Homo sapiens Pleckstrin homology domain-containing family A member 4 (PLEKHA4) [Q9H4M7]

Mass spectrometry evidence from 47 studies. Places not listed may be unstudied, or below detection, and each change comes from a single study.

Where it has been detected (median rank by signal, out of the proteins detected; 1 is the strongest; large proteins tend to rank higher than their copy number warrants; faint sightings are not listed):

* hCMEC/D3 cells: no. 1600 of 3200 (1 study)
* bronchial epithelial cells: no. 1800 of 3700 (1 study)
* midbrain organoids: no. 2500 of 6300 (1 study)
* IMR-90 cells: no. 3000 of 7500 (1 study)
* DKFZ-BT40 cells: no. 2900 of 5600 (1 study)
* MD55A3 cells: no. 3800 of 7700 (1 study)
* DKFZ-BT66 cells: no. 3300 of 5700 (1 study)
* iPSC-derived retinal pigment epithelium: no. 3800 of 7600 (1 study)
* hepatocytes: no. 3300 of 5200 (2 studies, 3000 to 3500)
* WM239A cells: no. 4000 of 7200 (1 study)
* SK-MEL-28 cells: no. 5000 of 11000 (1 study)
* mesenchymal stem cells: no. 4000 of 6800 (1 study)
* MDA-MB-468 cells: no. 5800 of 11000 (1 study)
* SK-MEL-2 cells: no. 5000 of 8000 (1 study)
* N/TERT-1 keratinocytes: no. 4700 of 6900 (1 study)
* MEL202 R625G-DEG cells: no. 5100 of 7900 (1 study)
* SUM159PT cells: no. 4900 of 7200 (1 study)
* melanoma cells: no. 5100 of 7400 (1 study)
* HEK293 cells: no. 6800 of 11000 (1 study)
* D283 Med cells: no. 6400 of 9600 (1 study)
* LS180 cells: no. 6900 of 11000 (1 study)

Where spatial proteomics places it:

* endoplasmic reticulum (UniProt gives cytoplasm and membrane): MRC-5 cells

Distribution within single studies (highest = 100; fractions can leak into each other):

* soft tissue cancer cell lines 100, ovary cancer cell lines 99, upper aerodigestive tract cancer cell lines 90, central nervous system cancer cell lines 83, down to pleura cancer cell lines 14
* HCC1187 cells 100, HCC1937 cells 52, HCC1569 cells 51, BT-549 cells 47, down to SK-BR-3 cells 24
* HCC1937 cells 100, MDA-MB-468 cells 52, BT-549 cells 46, MDA-MB-231 cells 36, down to SUM185PE cells 27

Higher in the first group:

* wild-type IFN-beta 10x vs mock, in human A549 lung epithelial cells carrying an ISG15-promoter Renilla reporter (AIR cells): quantified only in WT IFNb 10x (n=3)
* IFN-beta deltaS13 1x vs mock, in human A549 lung epithelial cells carrying an ISG15-promoter Renilla reporter (AIR cells): quantified only in dS13 IFNb 1x (n=3)
* IFN-beta deltaS13 10x vs mock, in human A549 lung epithelial cells carrying an ISG15-promoter Renilla reporter (AIR cells): quantified only in dS13 IFNb 10x (n=3)
* ancestral SARS-CoV-2 (3 days) vs UV-inactivated ancestral virus, in human Calu-3 lung adenocarcinoma cells: 1.6x (n=3)
* ancestral SARS-CoV-2 (3 days) vs not infected, in human Calu-3 lung adenocarcinoma cells: 1.6x (n=3)
* alpha variant SARS-CoV-2 (3 days) vs not infected, in human Calu-3 lung adenocarcinoma cells: 1.6x (n=3)
* ancestral SARS-CoV-2 (7 days) vs UV-inactivated ancestral virus, in human Calu-3 lung adenocarcinoma cells: 1.5x (n=3); this study has 2 more such comparisons
* Sendai virus infection vs uninfected, in subcellular fractions of human fibroblast cells: 1.7x (n=3)
* Sendai virus (6 h) vs uninfected, in human fibroblast cells: 1.9x (n=2)
* Sendai virus (8 h) vs uninfected, in human fibroblast cells: 3.4x (n=2)
* HSV-1 infection 36 h vs 0 h, in human gingival fibroblasts cultured in vitro: 3.1x (n=3)
* HSV-1 infection 48 h vs 0 h, in human gingival fibroblasts cultured in vitro: 3x (n=3)
* HSV-1 infection 72 h vs 0 h, in human gingival fibroblasts cultured in vitro: 3.2x (n=3)
* day 17 of differentiation vs day 0, in human induced pluripotent stem cells differentiated into keratinocytes in culture: 1.7x (n=5)
* chronic BRAF-inhibitor resistant vs parental, both DMSO-treated, in human K029A melanoma cells: 1.5x (n=3)
* vvDD-IL2 vaccinia virus infection vs mock, in human PANC-1 pancreatic carcinoma cells: 1.9x (n=4)
* sotorasib (3 days) vs DMSO, in human pancreatic ductal adenocarcinoma cells: 1.6x (n=3)
* SW620 vs SW480 cells, in human SW620 colorectal adenocarcinoma cells vs human SW480 colorectal adenocarcinoma cells: 1.3x (n=3)
* 40 nM bis-HTE-dd-cGAMP for 18 h vs untreated, in human THP-1 monocytic cells: quantified only in bis-HTE-dd-cGAMP (n=4)
* tRNALeu(TAA) transfection vs no tRNA, both with 100 nM camptothecin, in human TOV-112D ovarian cancer cells treated with transfection reagent: 1.6x (n=3)
* temozolomide for 3 days vs untreated, in human U251 glioblastoma cells under continuous temozolomide treatment: 2.7x (n=5)

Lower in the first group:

* riboflavin-deficient vs 1 µM riboflavin medium, 144 h, in human A375 melanoma cells: 1.6x (n=5)
* adrenocortical tumour vs normal adrenal tissue, in adrenal gland tissue from children: 2.2x (n=32)
* CB039 (24 h) vs DMSO, in human HCT-116 colon cancer cells: 3.1x (n=4)
* JC polyomavirus infection (day 14) vs mock infection, in small extracellular vesicles from the supernatant of human iPSC-derived astrocytes: 1.8x (n=4)
* JC polyomavirus infection (day 21) vs mock infection, in small extracellular vesicles from the supernatant of human iPSC-derived astrocytes: 2x (n=4)
* JC polyomavirus infection (day 28) vs mock infection, in small extracellular vesicles from the supernatant of human iPSC-derived astrocytes: 2.7x (n=4)
* long-term estrogen-deprived (LTED) vs parental, both serum-starved and unstimulated, in human MCF7 breast cancer cells: quantified only in parental 0 min (n=3)
* 10 µM TBBPS vs DMSO (4 days), in in vitro differentiated human SGBS adipocytes: quantified only in DMSO 4 days (n=4)

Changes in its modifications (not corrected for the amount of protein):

* S164 phosphorylation (Q9H4M7): DYRK1B-SFB overexpression (doxycycline, 36 h) vs DYRK1B control line, in human RPE1 epithelial cells: 1.4x higher (n=2)
* S164 phosphorylation (Q9H4M7): 8 days vs 0 min of differentiation, in human pluripotent stem cells differentiating into cerebral organoids: 1.6x higher (n=4)
* S194 phosphorylation (Q9H4M7): 10% serum (10 min) vs untreated, in human HaCaT cells: 4x lower (n=4)
* S194 phosphorylation (Q9H4M7): 8 days vs 0 min of differentiation, in human pluripotent stem cells differentiating into cerebral organoids: 1.6x higher (n=4)
* S201 phosphorylation (Q9H4M7): 10% serum (10 min) vs untreated, in human cardiac myocytes (HCM) in culture: 56x higher (n=4)
* S201 phosphorylation (Q9H4M7): 10% serum (10 min) vs untreated, in human ML-1 cells: 3.3x higher (n=4)
* S229 phosphorylation (Q9H4M7): 10% serum (10 min) vs untreated, in human cardiac myocytes (HCM) in culture: 2.6x lower (n=4)
* S229 and/or S241 phosphorylation (Q9H4M7): cisplatin for 24 h vs untreated, V5 control cells, in human OVCAR5 ovarian cancer cells: 2.4x higher (n=4)
* S229 and/or S241 phosphorylation (Q9H4M7): 10 µM ALGERNON (72 h) vs untreated, in human U251 glioblastoma cells: 2x lower (n=4)
* S241 phosphorylation (Q9H4M7): 10% serum (10 min) vs untreated, in human cardiac myocytes (HCM) in culture: 2.7x lower (n=4)
* S26 phosphorylation (Q9H4M7): 10% serum (10 min) vs untreated, in human cardiac myocytes (HCM) in culture: 15x lower (n=4)
* S26 phosphorylation (Q9H4M7): 10% serum (10 min) vs untreated, in human DLD-1 cells: 4.3x lower (n=4)
* S345 phosphorylation (Q9H4M7): 10% serum (10 min) vs untreated, in human ML-1 cells: 1.6x lower (n=4)
* S552 phosphorylation (Q9H4M7): 10% serum (10 min) vs untreated, in human cardiac myocytes (HCM) in culture: 2.7x lower (n=4)
* S552 phosphorylation (Q9H4M7): cisplatin for 24 h vs untreated, V5-CT45 cells, in human OVCAR5 ovarian cancer cells: 2x higher (n=4)
* S559 phosphorylation (Q9H4M7): long-term estrogen-deprived (LTED) vs parental, both serum-starved and unstimulated, in human MCF7 breast cancer cells: 40x lower (n=3)
* S559 phosphorylation (Q9H4M7): 8 days vs 0 min of differentiation, in human pluripotent stem cells differentiating into cerebral organoids: 1.5x higher (n=4)
* S559 phosphorylation (Q9H4M7): LB-100 (4 µM, 12 h) vs untreated, in human SW-480 colorectal adenocarcinoma cells: 1.6x lower (n=4)
* S559 phosphorylation (Q9H4M7): MRTX1257 (72 h) vs DMSO, in human SW837 colorectal cancer cells: 1.3x higher (n=4)
* S563 phosphorylation (Q9H4M7): 10% serum (10 min) vs untreated, in human cardiac myocytes (HCM) in culture: 2.5x lower (n=4)
* S563 phosphorylation (Q9H4M7): 10% serum (10 min) vs untreated, in human DLD-1 cells: 2.5x lower (n=4)
* S563 phosphorylation (Q9H4M7): 10% serum (10 min) vs untreated, in human ML-1 cells: 2.7x lower (n=4)
* S575 phosphorylation (Q9H4M7): cisplatin for 24 h vs untreated, V5 control cells, in human OVCAR5 ovarian cancer cells: 1.7x lower (n=4)
* S575 phosphorylation (Q9H4M7): DYRK1B-SFB overexpression (doxycycline, 36 h) vs DYRK1B control line, in human RPE1 epithelial cells: 1.7x higher (n=2)
* S575 phosphorylation (Q9H4M7): 8 days vs 0 min of differentiation, in human pluripotent stem cells differentiating into cerebral organoids: 1.5x higher (n=4)
* S575 phosphorylation (Q9H4M7): MRTX1257 (72 h) vs DMSO, in human SW837 colorectal cancer cells: 1.4x higher (n=4)
* S652 phosphorylation (Q9H4M7): 10% serum (10 min) vs untreated, in human cardiac myocytes (HCM) in culture: 1.7x higher (n=4)
* S675 phosphorylation (Q9H4M7): 10% serum (10 min) vs untreated, in human cardiac myocytes (HCM) in culture: 4x higher (n=4)
* S675 phosphorylation (Q9H4M7): 10% serum (10 min) vs untreated, in human DLD-1 cells: 3.9x higher (n=4)
* S675 phosphorylation (Q9H4M7): 10% serum (10 min) vs untreated, in human ML-1 cells: 5.9x higher (n=4)
* S723 phosphorylation (Q9H4M7): 10% serum (10 min) vs untreated, in human cardiac myocytes (HCM) in culture: 2.7x higher (n=4)
* S723 phosphorylation (Q9H4M7): 10% serum (10 min) vs untreated, in human DLD-1 cells: 3.8x higher (n=4)
* T211 phosphorylation (Q9H4M7): LB-100 (4 µM, 12 h) vs untreated, in human SW-480 colorectal adenocarcinoma cells: 1.8x higher (n=4)
* T296 phosphorylation (Q9H4M7): MRTX1257 (72 h) vs DMSO, in human SW837 colorectal cancer cells: 1.5x higher (n=4)